**Polar metabolites in human SEM leukemia cells recovered from the skull (CNS) of xenografted mice on a copper-replete diet**

Human SEM acute lymphoblastic leukemia cells were grown as xenografts in irradiated immunodeficient NOD-SCID mice fed a copper-replete diet. The cells were recovered from the skull, a site used here to represent central nervous system disease, and mouse cells were removed by magnetic depletion. Polar metabolites were then measured by targeted HILIC LC-MS. The mice had received a 13C-serine tracer before harvest, but these values are unlabelled metabolite pools.

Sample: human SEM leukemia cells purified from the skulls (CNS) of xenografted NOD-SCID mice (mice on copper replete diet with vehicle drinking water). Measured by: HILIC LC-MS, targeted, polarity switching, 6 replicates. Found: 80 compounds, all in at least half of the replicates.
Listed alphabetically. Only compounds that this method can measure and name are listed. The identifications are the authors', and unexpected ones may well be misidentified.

- 2-Aminoadipic acid
- 2-Hydroxyglutaric acid
- 3-Methyl-2-oxopentanoic acid
- 3-Phosphoglyceric acid
- Adenine
- ADP
- ADP-ribose
- AICAR
- Alanine
- Allantoin
- AMP
- Arginine
- Asparagine
- Aspartic acid
- ATP
- Carbamoylaspartic acid
- Carnitine
- CDP
- cis-Aconitic acid
- Citric acid
- Citrulline
- CMP
- Creatine
- Creatinine
- CTP
- Dihydroxyacetone phosphate
- Dimethylglycine
- dTMP
- FAD
- Fumaric acid
- GDP
- Glucose 6-phosphate
- Glutamic acid
- Glutamine
- Glycerol 3-phosphate
- Glycine
- Glycineamide ribonucleotide
- GMP
- Guanidoacetic acid
- Guanosine
- Histidine
- Homocitrulline
- Hypotaurine
- Hypoxanthine
- IMP
- Isocitric acid
- Isoleucine
- Lactic acid
- Leucine
- Lysine
- Malic acid
- Methionine
- Methionine sulfoxide
- myo-Inositol
- N-Formylmethionine
- NADH
- Nicotinamide
- Ornithine
- Phenylalanine
- Phosphocholine
- Phosphoenolpyruvic acid
- Phosphoethanolamine
- Phosphoserine
- Proline
- PRPP
- Ribose 1-phosphate
- Sarcosine
- Sedoheptulose 7-phosphate
- Serine
- Sorbitol
- Succinic acid
- Taurine
- Threonine
- Tyrosine
- UDP
- UMP
- Uric acid
- Urocanic acid
- UTP
- Xanthine

The targeted panel covers glycolysis, the TCA cycle, amino acids, nucleotides and de novo purine synthesis intermediates such as glycineamide ribonucleotide and AICAR. Leukemia cells from the skull may still carry some residual host cells after depletion.